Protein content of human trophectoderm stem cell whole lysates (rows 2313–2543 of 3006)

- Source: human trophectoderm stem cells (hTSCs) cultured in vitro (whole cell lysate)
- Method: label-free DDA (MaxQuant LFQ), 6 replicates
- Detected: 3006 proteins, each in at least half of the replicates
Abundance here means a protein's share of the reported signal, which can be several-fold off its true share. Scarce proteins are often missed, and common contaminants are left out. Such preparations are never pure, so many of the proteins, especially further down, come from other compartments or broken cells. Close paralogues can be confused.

symbol	protein_name	amount (ppm)	annotated_in
PPP6R1	Serine/threonine-protein phosphatase 6 regulatory subunit 1	19	cytoplasm
MRPS2	Small ribosomal subunit protein uS2m	19	mitochondrion
CRAT	Carnitine O-acetyltransferase	19	endoplasmic reticulum and peroxisome
KIF11	Kinesin-like protein KIF11	18	cytoplasm and cytoskeleton
NAA25	N-alpha-acetyltransferase 25, NatB auxiliary subunit	18	cytoplasm
DERA	Deoxyribose-phosphate aldolase	18	cytoplasm and cytoplasmic granule
SIL1	Nucleotide exchange factor SIL1	18	endoplasmic reticulum
GGA1	ADP-ribosylation factor-binding protein GGA1	18	Golgi and endosome membrane
AHCTF1	Protein ELYS	18	cytoplasm and nucleus
APPL1	DCC-interacting protein 13-alpha	18	early endosome membrane and nucleus
CHMP2A	Charged multivesicular body protein 2a	18	late endosome membrane and nucleus
NDRG3	Protein NDRG3	18	
RTN3	Reticulon-3	18	endoplasmic reticulum and Golgi
SNRPG/SNRPGP15	Small nuclear ribonucleoprotein G	18	cytoplasm and cytosol
ARL2	ADP-ribosylation factor-like protein 2	18	mitochondrion and cytoplasm
RCC2	Protein RCC2	18	nucleus and nucleolus
SMARCB1	SWI/SNF-related matrix-associated actin-dependent regulator of chromatin subfamily B member 1	18	nucleus
IFT27	Intraflagellar transport protein 27 homolog	18	cell projection and cilium
MCCC2	Methylcrotonoyl-CoA carboxylase beta chain, mitochondrial	18	mitochondrion
UBE2O	(E3-independent) E2 ubiquitin-conjugating enzyme	18	cytoplasm and nucleus
ADK	Adenosine kinase	18	nucleus and cytoplasm
SEPHS1	Selenide, water dikinase 1	18	cell membrane and nucleus
ARIH1	E3 ubiquitin-protein ligase ARIH1	18	cytoplasm and nucleus
HCCS	Holocytochrome c-type synthase	18	mitochondrion and membrane
LARP4B	La-related protein 4B	18	cytoplasm and cytosol
ALDH3A2	Aldehyde dehydrogenase family 3 member A2	18	microsome membrane and endoplasmic reticulum
NIF3L1	NIF3-like protein 1	18	cytoplasm and nucleus
SETD3	Actin-histidine N-methyltransferase	18	cytoplasm and nucleus
PRKAR2B	cAMP-dependent protein kinase type II-beta regulatory subunit	18	cytoplasm and cell membrane
REEP3	Receptor expression-enhancing protein 3	18	endoplasmic reticulum
ZNF638	Zinc finger protein 638	18	nucleus
SLK	STE20-like serine/threonine-protein kinase	18	cytoplasm
VAMP7	Vesicle-associated membrane protein 7	18	cytoplasmic vesicle and secretory vesicle membrane
EARS2	Nondiscriminating glutamyl-tRNA synthetase EARS2, mitochondrial	18	mitochondrion
CST3	Cystatin-C	18	secreted
LOXL2	Lysyl oxidase homolog 2	18	secreted and extracellular space
EIPR1	EARP and GARP complex-interacting protein 1	18	Golgi
ELP3	Elongator complex protein 3	18	cytoplasm and nucleus
ACSS2	Acetyl-coenzyme A synthetase, cytoplasmic	18	cytoplasm and cytosol
PSMG2	Proteasome assembly chaperone 2	18	nucleus
NUP37	Nucleoporin Nup37	18	chromosome and centromere
STUB1	E3 ubiquitin-protein ligase CHIP	18	cytoplasm and nucleus
AAMP	Angio-associated migratory cell protein	18	cell membrane and cytoplasm
THUMPD1	THUMP domain-containing protein 1	18	
ZC3H15	Zinc finger CCCH domain-containing protein 15	18	cytoplasm and nucleus
MRPL21	Large ribosomal subunit protein bL21m	18	mitochondrion
EPN2	Epsin-2	17	cytoplasm and cytoplasmic vesicle
SMURF2	E3 ubiquitin-protein ligase SMURF2	17	nucleus and cytoplasm
IDH3G	Isocitrate dehydrogenase [NAD] subunit gamma, mitochondrial	17	mitochondrion
OGFR	Opioid growth factor receptor	17	cytoplasm and nucleus
LRRC8A	Volume-regulated anion channel subunit LRRC8A	17	cell membrane and lysosome
RRP1	Ribosomal RNA processing protein 1 homolog A	17	nucleus and nucleolus
PIGK	GPI-anchor transamidase	17	endoplasmic reticulum
VASN	Vasorin	17	membrane and secreted
ASL	Argininosuccinate lyase	17	
CCND1	G1/S-specific cyclin-D1	17	nucleus and cytoplasm
TBC1D15	TBC1 domain family member 15	17	cytoplasm
SLX9	Ribosome biogenesis protein SLX9 homolog	17	nucleus and nucleolus
RABGGTA	Geranylgeranyl transferase type-2 subunit alpha	17	
LARS2	Leucine--tRNA ligase, mitochondrial	17	mitochondrion
ARMC9	LisH domain-containing protein ARMC9	17	cytoplasm and cytoskeleton
OXA1L	Mitochondrial inner membrane protein OXA1L	17	mitochondrion
DNAJC10	DnaJ homolog subfamily C member 10	17	endoplasmic reticulum
PSIP1	PC4 and SFRS1-interacting protein	17	nucleus
MRPL45	Large ribosomal subunit protein mL45	17	mitochondrion
STK26	Serine/threonine-protein kinase 26	17	cytoplasm and Golgi
CLPB	Mitochondrial disaggregase	17	mitochondrion
PUS7	Pseudouridylate synthase 7 homolog	17	nucleus
ALDH1A1	Aldehyde dehydrogenase 1A1	17	cytoplasm and cytosol
SUMF2	Inactive C-alpha-formylglycine-generating enzyme 2	17	endoplasmic reticulum
MRPS5	Small ribosomal subunit protein uS5m	17	mitochondrion
SMAP2	Stromal membrane-associated protein 2	17	cytoplasm
UQCRQ	Cytochrome b-c1 complex subunit 8	17	mitochondrion
CIAO2B	Cytosolic iron-sulfur assembly component 2B	17	nucleus and cytoplasm
ATP6AP2	Renin receptor	17	endoplasmic reticulum and lysosome
MYEF2	Myelin expression factor 2	17	nucleus
LSM5	U6 snRNA-associated Sm-like protein LSm5	17	nucleus
CLPTM1L	Lipid scramblase CLPTM1L	17	endoplasmic reticulum
TM9SF3	Transmembrane 9 superfamily member 3	17	membrane
FBN1	Fibrillin-1	17	secreted and extracellular space
NEDD4	E3 ubiquitin-protein ligase NEDD4	17	cytoplasm and nucleus
SLC38A10	Solute carrier family 38 member 10	17	membrane
LYAR	Cell growth-regulating nucleolar protein	16	nucleus and nucleolus
KPNA1	Importin subunit alpha-5	16	cytoplasm and nucleus
CDH13	Cadherin-13	16	cell membrane and cytoplasm
HSPA13	Heat shock 70 kDa protein 13	16	microsome and endoplasmic reticulum
CUL5	Cullin-5	16	nucleus
IRF3	Interferon regulatory factor 3	16	cytoplasm and nucleus
ARPIN	Arpin	16	cell projection and lamellipodium
PIPSL	Putative PIP5K1A and PSMD4-like protein	16	cytoplasm
ATP5MF-PTCD1	ATP5MF-PTCD1 readthrough	16	
USP8	Ubiquitin carboxyl-terminal hydrolase 8	16	cytoplasm and nucleus
TACC1	Transforming acidic coiled-coil-containing protein 1	16	cytoplasm and nucleus
DHCR7	7-dehydrocholesterol reductase	16	endoplasmic reticulum
STK4	Serine/threonine-protein kinase 4	16	cytoplasm and nucleus
PLPBP	Pyridoxal phosphate homeostasis protein	16	
STXBP3	Syntaxin-binding protein 3	16	cytoplasm and cytosol
AURKA	Aurora kinase A	16	cytoplasm and cytoskeleton
NTMT1	N-terminal Xaa-Pro-Lys N-methyltransferase 1	16	nucleus
SLTM	SAFB-like transcription modulator	16	nucleus
DHPS	Deoxyhypusine synthase	16	
SCAF4/SCAF8	SR-related and CTD-associated factor 4	16	nucleus
USP24	Ubiquitin carboxyl-terminal hydrolase 24	16	
COL18A1	Collagen alpha-1(XVIII) chain	16	secreted and extracellular space
PPP1R10	Serine/threonine-protein phosphatase 1 regulatory subunit 10	16	nucleus and chromosome
AAAS	Aladin	16	nucleus and nuclear pore complex
MTA1	Metastasis-associated protein MTA1	16	nucleus and cytoplasm
RBM28	RNA-binding protein 28	16	nucleus and nucleolus
MRPL46	Large ribosomal subunit protein mL46	16	mitochondrion
TP53RK	EKC/KEOPS complex subunit TP53RK	16	cytoplasm and nucleus
GLYR1	Cytokine-like nuclear factor N-PAC	16	nucleus and chromosome
MON2	Protein MON2 homolog	16	early endosome membrane
PDPR	Pyruvate dehydrogenase phosphatase regulatory subunit, mitochondrial	16	mitochondrion
PLEKHO2	Pleckstrin homology domain-containing family O member 2	16	
ARAP1	Arf-GAP with Rho-GAP domain, ANK repeat and PH domain-containing protein 1	16	cytoplasm and Golgi
CBS	Cystathionine beta-synthase	16	cytoplasm and nucleus
ITPRID2	Protein ITPRID2	16	cytoplasm
TBC1D2	TBC1 domain family member 2A	16	cytoplasm and cytoplasmic vesicle
MAN2B1	Lysosomal alpha-mannosidase	15	lysosome
TBC1D23	TBC1 domain family member 23	15	Golgi and cytoplasmic vesicle
TAB1	TGF-beta-activated kinase 1 and MAP3K7-binding protein 1	15	cytoplasm and cytosol
CDKN2AIP	CDKN2A-interacting protein	15	nucleus and nucleoplasm
HSPA14	Heat shock 70 kDa protein 14	15	cytoplasm and cytosol
CSNK1D/CSNK1E	Casein kinase I isoform delta	15	cytoplasm and nucleus
KLC2	Kinesin light chain 2	15	cytoplasm and cytoskeleton
SLC4A7	Sodium bicarbonate cotransporter 3	15	basolateral cell membrane and apical cell membrane
GNL1	Guanine nucleotide-binding protein-like 1	15	
STX4	Syntaxin-4	15	cell membrane and cell projection
CPSF7	Cleavage and polyadenylation specificity factor subunit 7	15	nucleus and cytoplasm
AP1S1	AP-1 complex subunit sigma-1A	15	Golgi and cytoplasmic vesicle membrane
C11orf98	Uncharacterized protein C11orf98	15	
WDR3	WD repeat-containing protein 3	15	nucleus and nucleolus
SLC2A3	Solute carrier family 2, facilitated glucose transporter member 3	15	cell membrane and perikaryon
GPKOW	G-patch domain and KOW motifs-containing protein	15	nucleus
MICALL1	MICAL-like protein 1	15	recycling endosome membrane and late endosome membrane
TMED1	Transmembrane emp24 domain-containing protein 1	15	cell membrane and endoplasmic reticulum
PCYT2	Ethanolamine-phosphate cytidylyltransferase	15	
HDHD5	Haloacid dehalogenase-like hydrolase domain-containing 5	15	
UGGT2	UDP-glucose:glycoprotein glucosyltransferase 2	15	endoplasmic reticulum
FASTKD2	FAST kinase domain-containing protein 2, mitochondrial	15	mitochondrion
TRIM22	E3 ubiquitin-protein ligase TRIM22	15	cytoplasm and nucleus
SSU72	RNA polymerase II subunit A C-terminal domain phosphatase SSU72	15	nucleus and cytoplasm
SNRNP27	U4/U6.U5 small nuclear ribonucleoprotein 27 kDa protein	15	nucleus
FADS1	Acyl-CoA (8-3)-desaturase	15	endoplasmic reticulum and mitochondrion
RFC5	Replication factor C subunit 5	15	nucleus
RABL6	Rab-like protein 6	15	cytoplasm and nucleus
VAC14	Protein VAC14 homolog	15	endosome membrane and microsome membrane
NEMF	Ribosome quality control complex subunit NEMF	15	cytoplasm and cytosol
PVR	Poliovirus receptor	15	cell membrane and secreted
GMPR2	GMP reductase 2	15	
XRN1	5'-3' exoribonuclease 1	15	cytoplasm
PHPT1	14 kDa phosphohistidine phosphatase	15	cytoplasm
PPIL3	Peptidyl-prolyl cis-trans isomerase-like 3	15	
IKBKB	Inhibitor of nuclear factor kappa-B kinase subunit beta	15	cytoplasm and nucleus
TKFC	Triokinase/FMN cyclase	15	
UBFD1	Ubiquitin domain-containing protein UBFD1	15	
EMG1	Ribosomal RNA small subunit methyltransferase NEP1	15	nucleus and nucleolus
TMCO1	Calcium load-activated calcium channel	14	endoplasmic reticulum and Golgi
CNRIP1	CB1 cannabinoid receptor-interacting protein 1	14	
SH3PXD2B	SH3 and PX domain-containing protein 2B	14	cytoplasm and cell projection
RABGAP1	Rab GTPase-activating protein 1	14	cytoplasm and cytosol
GON7	EKC/KEOPS complex subunit GON7	14	nucleus
LARP4	La-related protein 4	14	cytoplasm and stress granule
MAP3K20	Mitogen-activated protein kinase kinase kinase 20	14	cytoplasm and nucleus
CD276	CD276 antigen	14	membrane
PITHD1	PITH domain-containing protein 1	14	cytoplasm
MX2	Interferon-induced GTP-binding protein Mx2	14	cytoplasm and nucleus
GAK	Cyclin-G-associated kinase	14	cytoplasm and perinuclear region
MCAT	Malonyl-CoA-acyl carrier protein transacylase, mitochondrial	14	mitochondrion
MRPS25	Small ribosomal subunit protein mS25	14	mitochondrion
CDC42EP3	Cdc42 effector protein 3	14	endomembrane system and cytoplasm
RNF214	RING finger protein 214	14	
TBCB	Tubulin-folding cofactor B	14	cytoplasm and cytoskeleton
SIGMAR1	Sigma non-opioid intracellular receptor 1	14	nucleus and cytoplasmic vesicle
SAP30BP	SAP30-binding protein	14	nucleus
APPL2	DCC-interacting protein 13-beta	14	early endosome membrane and nucleus
WASL	Actin nucleation-promoting factor WASL	14	cytoplasm and cytoskeleton
RRP9	U3 small nucleolar RNA-interacting protein 2	14	nucleus and nucleolus
FOCAD	Focadhesin	14	cell junction and focal adhesion
TRIP4	Activating signal cointegrator 1	14	nucleus and cytoplasm
ILKAP	Integrin-linked kinase-associated serine/threonine phosphatase 2C	14	cytoplasm
PELP1	Proline-, glutamic acid- and leucine-rich protein 1	14	nucleus and nucleolus
CHMP7	Charged multivesicular body protein 7	14	cytoplasm and nucleus
NF1	Neurofibromin	14	nucleus and nucleolus
VPS37A	Vacuolar protein sorting-associated protein 37A	14	late endosome membrane and nucleus
NDUFB4	NADH dehydrogenase [ubiquinone] 1 beta subcomplex subunit 4	14	mitochondrion
GLT8D1	Glycosyltransferase 8 domain-containing protein 1	14	membrane
HSD17B11	Estradiol 17-beta-dehydrogenase 11	14	endoplasmic reticulum and lipid droplet
RPL8	Large ribosomal subunit protein uL2	14	cytoplasm
AKT1	RAC-alpha serine/threonine-protein kinase	14	cytoplasm and nucleus
KIF2C	Kinesin-like protein KIF2C	14	cytoplasm and cytoskeleton
SNX12	Sorting nexin-12	14	membrane
DDX56	Probable ATP-dependent RNA helicase DDX56	14	nucleus and nucleolus
IRGQ	Immunity-related GTPase family Q protein	14	lysosome and cytoplasmic vesicle
NDUFB10	NADH dehydrogenase [ubiquinone] 1 beta subcomplex subunit 10	14	mitochondrion
NUP43	Nucleoporin Nup43	14	chromosome and centromere
CLIP2	CAP-Gly domain-containing linker protein 2	14	cytoplasm and cytoskeleton
DNAJA3	DnaJ homolog subfamily A member 3, mitochondrial	14	mitochondrion and cytoplasm
DERL2	Derlin-2	14	endoplasmic reticulum
TCAF1	TRPM8 channel-associated factor 1	14	cell membrane
UTP4	U3 small nucleolar RNA-associated protein 4 homolog	13	nucleus and nucleolus
ANXA8L1/ANXA8	Annexin A8-like protein 1	13	
KIF23	Kinesin-like protein KIF23	13	nucleus and cytoplasm
MAP2K3	Dual specificity mitogen-activated protein kinase kinase 3	13	
CTTNBP2NL	CTTNBP2 N-terminal-like protein	13	cell projection and lamellipodium
LIG3	DNA ligase 3	13	mitochondrion and nucleus
SREK1	Splicing regulatory glutamine/lysine-rich protein 1	13	nucleus
CSNK2A2	Casein kinase II subunit alpha'	13	nucleus and cytoplasm
BCL10	B-cell lymphoma/leukemia 10	13	cytoplasm and perinuclear region
CMAS	N-acylneuraminate cytidylyltransferase	13	nucleus
GFER	FAD-linked sulfhydryl oxidase ALR	13	mitochondrion and cytoplasm
PCCB	Propionyl-CoA carboxylase beta chain, mitochondrial	13	mitochondrion
SIPA1L1	Signal-induced proliferation-associated 1-like protein 1	13	cytoplasm and cytoskeleton
VCAM1	Vascular cell adhesion protein 1	13	cell membrane and secreted
ALDH4A1	Delta-1-pyrroline-5-carboxylate dehydrogenase, mitochondrial	13	mitochondrion
COG2	Conserved oligomeric Golgi complex subunit 2	13	Golgi
HGH1	Protein HGH1 homolog	13	
HEXIM1	Protein HEXIM1	13	nucleus and cytoplasm
B3GAT3	Galactosylgalactosylxylosylprotein 3-beta-glucuronosyltransferase 3	13	Golgi
TBK1	Serine/threonine-protein kinase TBK1	13	cytoplasm
TYMS	Thymidylate synthase	13	nucleus and cytoplasm
BCAT2	Branched-chain-amino-acid aminotransferase, mitochondrial	13	mitochondrion
EXOC6B	Exocyst complex component 6B	13	
RBMS2	RNA-binding motif, single-stranded-interacting protein 2	13	nucleus
CCDC134	Coiled-coil domain-containing protein 134	13	endoplasmic reticulum and secreted
NOL9	Polynucleotide 5'-hydroxyl-kinase NOL9	13	nucleus and nucleolus
STK10	Serine/threonine-protein kinase 10	13	cell membrane
TMEM256	Transmembrane protein 256	13	membrane
ALAD	Delta-aminolevulinic acid dehydratase	13	cytoplasm and cytosol
EXOSC3	Exosome complex component RRP40	13	cytoplasm and nucleus
ANO6	Anoctamin-6	13	cell membrane